2,3-Diaminopropionic acid

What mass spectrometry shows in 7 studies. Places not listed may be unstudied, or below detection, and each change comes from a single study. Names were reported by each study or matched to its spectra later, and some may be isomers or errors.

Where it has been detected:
- amniotic fluid (Homo sapiens)  1 study
- pupa (Megachile rotundata)  1 study
- feces (Mus musculus with Clostridia)  1 study
- liver (Mus musculus)  1 study
- blood serum (Mus musculus)  1 study
- feces (Mus musculus)  1 study
- feces (Mus musculus with Limosilactobacillus reuteri)  1 study

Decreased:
- human HCT-116 colorectal cancer cells, aqueous-phase metabolite extract | anoxia (0.1% O2) vs normoxia (21% O2) | 7.9-fold (n=10)
- human HCT-116 colorectal cancer cells, aqueous-phase metabolite extract | anoxia (0.1% O2) vs hypoxia (2% O2) | 10-fold (n=10)